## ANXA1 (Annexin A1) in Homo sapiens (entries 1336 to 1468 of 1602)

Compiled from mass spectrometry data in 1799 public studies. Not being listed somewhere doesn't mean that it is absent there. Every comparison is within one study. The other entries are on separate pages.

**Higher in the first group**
triciribine (24 h) vs DMSO (24 h) — human KASUMI-2 acute lymphoblastic leukemia cells — 2.9x (n=4)
polyomavirus BK nephropathy vs stable graft function control — formalin-fixed paraffin-embedded kidney transplant biopsies from patients — 5.5x (n=5, technical repeats)
diabetic kidney disease vs non-diseased kidney — formalin-fixed paraffin-embedded kidney explant tissue from humans — 2.4x (n=5)
RUNX1 depletion vs control — RNA-crosslinked protein interphase (OOPS) from human KU812 cells — 6.5x (n=3)
HFrEF with right ventricular dysfunction vs non-failing donor hearts — left ventricular myocardium of human hearts — 1.6x (n=10)
lymphocyte-rich hepatocellular carcinoma vs adjacent normal tissue — formalin-fixed paraffin-embedded liver tissue from patients with hepatocellular carcinoma — 2.3x (n=13)
severe alcohol-related hepatitis vs healthy liver — RIPA-soluble protein fraction of human liver tissue — 4.3x (n=11)
alcohol-related cirrhosis vs healthy liver — RIPA-soluble protein fraction of human liver tissue — 2.5x (n=11)
severe alcohol-related hepatitis vs healthy liver — RIPA-insoluble protein fraction of human liver tissue — 4.6x (n=11)
10 nM R1881 vs ethanol vehicle — human LNCaP cells grown in charcoal-stripped serum medium — 2.7x (n=3)
compound T (48 h) vs DMSO — human LNCaP cells — 1.6x (n=3)
doxycycline-induced EWSR1-FLI1 knockdown vs untreated — human MHH-ES-1 Ewing sarcoma cells with doxycycline-inducible EWSR1-FLI1 shRNA — 3.2x (n=3)
YKL-06-102 (24 h) vs DMSO — human MM.1S multiple myeloma cells — 1.5x (n=2)
0.5 µM decitabine vs untreated — human MOLM-13 acute myeloid leukemia cells — 3.2x (n=4)
0.5 µM azacytidine vs untreated — human MOLM-13 acute myeloid leukemia cells — 1.9x (n=4)
M2c (M-CSF, then IL-10) vs M1 (GM-CSF, then LPS and IFN-γ) — primary human monocyte-derived macrophages differentiated in vitro from blood CD14+ monocytes — 2.2x (n=4)
CAF-induced MDSC vs immature dendritic cells — monocyte-derived myeloid cells from healthy human blood donors — 1.9x (n=3)
ALKAL2 (24 h) vs untreated — human NB1 neuroblastoma cells — 2.1x (n=2)
compound T (48 h) vs DMSO — human NCI-H660 cells — 1.9x (n=3)
neural progenitor cells vs pluripotent stem cells — neural progenitor cells differentiated from human induced pluripotent stem cells vs human induced pluripotent stem cells — 63x (n=6)
ALAS1 sgRNA vs scrambled sgRNA, 6 days after doxycycline — human OCI-AML3 acute myeloid leukemia cells with doxycycline-induced sgRNA expression — 2.1x (n=4)
wheldone (1 µM, 24 h) vs DMSO — human OVCAR3 ovarian cancer cells — 1.7x (n=3)
pancreatic ductal adenocarcinoma vs normal — formalin-fixed paraffin-embedded pancreas tissue from people — 7.2x (n=9)
day 59 duct-like organoids vs day 13 pancreatic progenitors — pancreatic cells differentiated in vitro from human embryonic stem cell line HUES8 — 12x (n=3)
SHP099 vs DMSO — conditioned medium of human pancreatic stellate cells — 1.6x (n=3)
5 uM brequinar (7 days) vs DMSO — human PaTu-8902 pancreatic cancer cells — 2.6x (n=3)
doxycycline-induced EWSR1-FLI1 knockdown vs untreated — human RD-ES Ewing sarcoma cells with doxycycline-inducible EWSR1-FLI1 shRNA — 2.4x (n=3)
12 h after enzymatic dissociation vs undissociated monolayer — human induced pluripotent stem cell-derived retinal pigment epithelium monolayers — 2x (n=3)
48 h after enzymatic dissociation vs undissociated monolayer — human induced pluripotent stem cell-derived retinal pigment epithelium monolayers — 3.1x (n=3)
doxycycline-induced EWSR1-FLI1 knockdown vs untreated — human RH-1 Ewing sarcoma cells with doxycycline-inducible EWSR1-FLI1 shRNA — 2x (n=3)
palbociclib alone (enlarged) vs palbociclib plus Torin1 for 6 days — human RPE1 cells arrested in G1 with palbociclib — 1.6x (n=3)
1 month after non-surgical periodontal treatment vs before treatment — saliva of adults with stage III grade C periodontitis — 2x (n=10)
6 months after non-surgical periodontal treatment vs before treatment — saliva of adults with stage III grade C periodontitis — 2x (n=10)
heterozygous USP7 knockout vs wild type, undifferentiated — human SH-SY5Y neuroblastoma cells — 30x (n=3)
FT671 vs DMSO, undifferentiated — human SH-SY5Y neuroblastoma cells — 1.9x (n=3)
10-fold excess cysteine vs complete medium (24 h) — human SKBR3 cells — 2x (n=3)
doxycycline-induced EWSR1-FLI1 knockdown vs untreated — human SK-ES-1 Ewing sarcoma cells with doxycycline-inducible EWSR1-FLI1 shRNA — 4.3x (n=3)
MZ1-resistant vs parental — human SUM159 breast cancer cells — 2.3x (n=4)
hypoxia vs normoxia, both at pH 6.4 — human SW1222 colorectal cancer cells — 1.5x (n=3)
oxaliplatin vs untreated, both with scramble siRNA — human SW620 colorectal cancer cells — 5.2x (n=3)
semantic dementia vs non-demented controls — laser-microdissected grey matter of temporal cortex from human post-mortem brain — 3.4x (n=22)
early-onset Alzheimer's disease vs age-matched cognitively unimpaired younger controls — post-mortem middle temporal lobe grey matter from human donors — 2x (n=11)
late-onset Alzheimer's disease vs age-matched cognitively unimpaired older controls — post-mortem middle temporal lobe grey matter from human donors — 1.6x (n=31)
40 nM bis-HTE-dd-cGAMP for 18 h vs untreated — human THP-1 monocytic cells — 1.7x (n=4)
MVA infection (12 h) vs mock-infected (12 h) — PMA-differentiated human THP-1 macrophages — 1.3x (n=2)
MVA infection with cytosine arabinoside (12 h) vs mock-infected (12 h) — PMA-differentiated human THP-1 macrophages — 1.3x (n=2)
M1 polarisation (IFN-γ and LPS) vs unpolarised M0 — serum-free conditioned medium from PMA-differentiated human THP-1 macrophages — 1.5x (n=3)
PMA-differentiated M0 macrophages vs undifferentiated THP-1 monocytes — PMA-differentiated human THP-1 macrophages vs human THP-1 cells — 3x (n=3)
prostratin vs untreated — human U1 promonocytic cells latently infected with HIV-1 — 2.1x (n=3)
DON plus prostratin vs untreated — human U1 promonocytic cells latently infected with HIV-1 — 1.4x (n=3)
H2O2 (60 min) vs untreated — chromatin fraction of human U2OS cells — 2.6x (n=4)
reconditioning with whole blood vs decellularized — tissue-engineered human veins — 3.1x (n=15)
MS chronic inactive lesion vs control white matter — laser-microdissected formalin-fixed post-mortem human brain tissue — 17x (n=3)

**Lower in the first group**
22Rv1 prostate cancer cells vs benign RWPE-1 cells, both in MEM — human 22Rv1 prostate cancer cells vs human RWPE-1 benign prostate epithelial cells — 110x (n=3)
PTGES3 CRISPRi knockdown vs control sgRNA — human 22Rv1 prostate cancer cells expressing CRISPRi — 3.2x (n=3)
adrenocortical tumour vs normal adrenal tissue — adrenal gland tissue from children — 2x (n=32)
severe calcific aortic stenosis vs non-stenotic controls — aortic valve tissue from human patients — 1.6x (n=9)
HSV-1 gG expression vs empty vector — vesicle-enriched fraction of conditioned medium from human ARPE-19 cells stably transduced with lentivirus — 2.4x (n=5)
triple-negative breast tumor vs matched adjacent non-tumor tissue — surgically resected breast tissue from patients with triple-negative breast cancer — 2x (n=9)
20 µM E2 vs untreated — human BT474 breast cancer cells — 1.5x (n=4)
INCB054329 vs vehicle in DSP-corrected organoids — human pluripotent stem cell-derived cardiac organoids (DM-matured) with corrected DSP gene — 2x (n=4)
iTreg vs Th0 polarization, both at 5 days — human CD4+ T cells isolated from blood and cultured in vitro — 1.3x (n=3)
colon tumour vs non-tumour mucosa — extracellular vesicles isolated from the interstitium of human colon tissue — 2x (n=10)
wild-type anastellin (30 µM, 24 h) vs untreated — conditioned basal media from primary human coronary artery smooth muscle cells — 2.6x (n=3)
L37AY40A mutant anastellin (30 µM, 24 h) vs untreated — conditioned basal media from primary human coronary artery smooth muscle cells — 2.8x (n=3)
neurons vs neural progenitor cells — cortical neurons differentiated from human induced pluripotent stem cells vs neural progenitor cells differentiated from human induced pluripotent stem cells — 4.9x (n=6)
leader vs follower subpopulation — conditioned medium of human H1299 leader subpopulation cells vs conditioned medium of human H1299 follower subpopulation cells — 3.3x (n=4)
doxycycline-induced anti-PRSS35 shRNA vs anti-PRSS35 shRNA without doxycycline (DMSO) — extracellular matrix purified from cultured human dermal fibroblasts with inducible shRNA, treated with sorbitol — 1.9x (n=3)
14 days of differentiation (PBS) vs undifferentiated — human neural stem cells differentiated in culture for 14 days vs human neural stem cells in culture — 6.4x (n=3)
active eosinophilic esophagitis vs controls without active disease — esophageal biopsies from people — 1.8x (n=15)
Barrett's esophagus vs normal esophagus — esophageal biopsies from humans — 12x (n=5)
STIL vs FOXJ1-negative epithelium — laser-microdissected epithelial cells from human fallopian tube lesions and high-grade serous carcinoma — 1.6x (n=8)
invasive carcinoma vs FOXJ1-negative epithelium — laser-microdissected epithelial cells from human fallopian tube lesions and high-grade serous carcinoma — 3.2x (n=6)
USP18 knockout vs wild type, both treated with IFN — human HAP1 cells — 14x (n=3)
NUP58 hypomorphic mutant clones vs empty vector control, both early passage — human HAP1 cells — 2x (n=3)
FLAG-UPF3A overexpression vs wild type — human HEK293 cells — 1.8x (n=4)
MFN2-FLAG re-expression vs MFN2 knockout — human HEK293 cells — 2.1x (n=5)
HNF4A DNA-binding domain deletion vs wild type, at day 9 — hepatic progenitor cells (day 9 of differentiation) derived from human embryonic stem cells — 89x (n=4)
HNF4A SUMO consensus motif mutant (K365R, D367A) vs wild type, at day 9 — hepatic progenitor cells (day 9 of differentiation) derived from human embryonic stem cells — 110x (n=4)
HCMV infection (72 h) vs mock, in wild-type cells — human HFF-1 foreskin fibroblasts — 1.7x (n=4)
HCMV infection (72 h) vs mock, in ZAP knockout cells — human HFF-1 foreskin fibroblasts — 1.5x (n=4)
narciclasine (24 h) vs DMSO — human HMC3 microglial cells — 1.7x (n=3)
Torin2 (24 h) vs DMSO — human HMC3 microglial cells — 1.7x (n=3)
PSTK knockout vs wild type — human HT-1080 cells — 1.7x (n=5)
PSTK knockout vs wild type, both treated with BSO — human HT-1080 cells — 1.5x (n=5)
day 1 vs day 0 of neuronal differentiation — H9 human embryonic stem cells differentiating into induced neurons by NGN2 induction — 2.3x (n=2)
day 2 vs day 0 of neuronal differentiation — H9 human embryonic stem cells differentiating into induced neurons by NGN2 induction — 4.1x (n=2)
day 4 vs day 0 of neuronal differentiation — H9 human embryonic stem cells differentiating into induced neurons by NGN2 induction — 6.1x (n=2)
day 6 vs day 0 of neuronal differentiation — H9 human embryonic stem cells differentiating into induced neurons by NGN2 induction — 4.2x (n=2); this study has 6 more such comparisons
day 14 of neuronal induction vs undifferentiated iPSCs — human iPSC-derived cells carrying doxycycline-inducible NGN2, cultured feeder-free — 1.7x (n=3)
iPSC 201B7 vs parental dermal fibroblasts — human induced pluripotent stem cells 201B7 vs human dermal fibroblasts HDF1388 in culture — 65x (n=3)
aneurysm tissue without thrombus vs control aorta — infrarenal abdominal aorta tissue from human adults — 1.9x (n=5)
passage 0 vs day 17 of differentiation — human induced pluripotent stem cells differentiated into keratinocytes in culture — 1.9x (n=5)
day 3 of neuronal differentiation vs undifferentiated iPSCs — human KOLF2.1J iPSCs differentiated into neurons in culture — 3.5x (n=5)
day 10 of neuronal differentiation vs undifferentiated iPSCs — human KOLF2.1J iPSCs differentiated into neurons in culture — quantified only in day 0 (n=5)
day 14 of neuronal differentiation vs undifferentiated iPSCs — human KOLF2.1J iPSCs differentiated into neurons in culture — quantified only in day 0 (n=5)
day 1 vs day 0 of doxycycline-induced NGN3 differentiation — human NGN3-inducible iPSC-derived neurons (NGN3m line) differentiated in culture — 2.4x (n=3)
day 3 vs day 0 of doxycycline-induced NGN3 differentiation — human NGN3-inducible iPSC-derived neurons (NGN3m line) differentiated in culture — 4.6x (n=3)
day 5 vs day 0 of doxycycline-induced NGN3 differentiation — human NGN3-inducible iPSC-derived neurons (NGN3m line) differentiated in culture — quantified only in Day 0 (n=3)
basal-out suspension culture vs Matrigel culture, both in differentiation medium for 6 days — human jejunal enteroids derived from adult stem cells — 1.9x (n=4)
hypoxia (1% O2, 48 h) vs normoxia at day 20 — iPSC-derived kidney organoids at day 20 of differentiation — 1.7x (n=4)
day 34 vs day 22 of differentiation — kidney organoids differentiated from human induced pluripotent stem cells — 3.5x (n=3)
differentiation day 3 (72 h) vs proliferating myoblasts (day -1) — immortalized human KM155C25 skeletal muscle satellite cells — 1.7x (n=3)
differentiation day 4 (96 h) vs proliferating myoblasts (day -1) — immortalized human KM155C25 skeletal muscle satellite cells — 1.9x (n=3)
hepatocellular carcinoma vs intrahepatic cholangiocarcinoma on normal liver — fresh-frozen tumour tissue from patients with liver or bile duct cancers — 3.5x (n=6)
liver metastasis vs normal adjacent colon mucosa — liver tissue of patients with metastatic colorectal cancer vs colon tissue of patients with metastatic colorectal cancer — 2.1x (n=4)
LNCaP prostate cancer cells vs benign RWPE-1 cells, both in MEM — human LNCaP prostate cancer cells vs human RWPE-1 benign prostate epithelial cells — 120x (n=3)
lung tumor vs normal tumor-adjacent tissue — lung tissue of non-small cell lung cancer patients — 1.6x (n=25)
CL1-5 cell line vs CL1-0 cell line — membrane proteins from human lung adenocarcinoma cell lines — 850x (n=3)
stimulation (anti-CD3/CD28, IL-12, IL-18, 18 h) vs IL-2 only — IL-2 expanded human MAIT cells isolated from blood and cultured — 1.7x (n=4)
ruxolitinib vs untreated, both in hypoxia (1% O2) — mitochondria isolated from human MCF-7 cells — 1.7x
tamoxifen-resistant (TAMR) vs parental, both serum-starved and unstimulated — human MCF7 breast cancer cells — 5.9x (n=3)
long-term estrogen-deprived (LTED) cells in their own estrogen-free medium vs parental cells in normal medium — human MCF7 breast cancer cells — 4.9x (n=3)
tamoxifen-resistant (TAMR) cells with 4-hydroxytamoxifen vs parental cells in normal medium — human MCF7 breast cancer cells — 2.8x (n=3)
long-term estrogen deprivation vs parental regular medium — human MCF7 breast cancer cells — 7.4x (n=3)
NEDD4 siRNA knockdown vs control siRNA — human MDA-MB-231 breast cancer cells — 1.8x (n=3)
ALKAL2 with lorlatinib vs ALKAL2 alone, 24 h — human NB1 neuroblastoma cells — 2.1x (n=2)
day 21 neural stem cells vs day 0 iPSCs — 3D neural stem cell spheroids derived from human SBAD2 iPSCs by neural induction vs human SBAD2 induced pluripotent stem cells — quantified only in hiPSC D0 (n=5)
5 uM brequinar (24 h) vs DMSO — human PaTu-8902 pancreatic cancer cells — 1.4x (n=3)
PC3 prostate cancer cells vs benign RWPE-1 cells, both in MEM — human PC3 prostate cancer cells vs human RWPE-1 benign prostate epithelial cells — 4.2x (n=3)
SiO2 nanoparticles (25 µg/mL, 48 h) vs untreated — conditioned medium of term human placental explants — 4x (n=4)
TiO2 nanoparticles (25 µg/mL, 48 h) vs untreated — conditioned medium of term human placental explants — 4x (n=4)
signet ring carcinoma cells vs non-cancerous epithelial cells — laser-microdissected cells from formalin-fixed prostate tissue of a patient with signet ring cell carcinoma — 2.4x (n=3)
STAU1 knockdown vs control — human RD embryonal rhabdomyosarcoma cells — 1.7x (n=3)
day 18 vs day 0 of neuronal induction, 3D culture — human ReNcell neural stem cells differentiated into neurons — 1.8x (n=2)
0.22 um filtration vs non-processed — stimulated whole saliva pooled from healthy adult volunteers — 34x (n=3)
0.45 um filtration vs non-processed — stimulated whole saliva pooled from healthy adult volunteers — 18x (n=3)
pasteurization (65 C, 30 min) vs non-processed — stimulated whole saliva pooled from healthy adult volunteers — 55x (n=3)
differentiated vs undifferentiated, wild type — human SH-SY5Y neuroblastoma cells — quantified only in Undiff WT (n=3)
MPP8 knockout vs non-targeting control — human SK-N-BE2 neuroblastoma cells expressing Cas9 — 6x (n=3)
leiomyosarcoma vs undifferentiated pleomorphic sarcoma — formalin-fixed paraffin-embedded soft tissue sarcoma tumours from patients — 3.7x (n=10)
synovial sarcoma vs undifferentiated pleomorphic sarcoma — formalin-fixed paraffin-embedded soft tissue sarcoma tumours from patients — 11x (n=8)
oxaliplatin vs untreated, both with OGT knockdown — human SW620 colorectal cancer cells — 1.8x (n=3)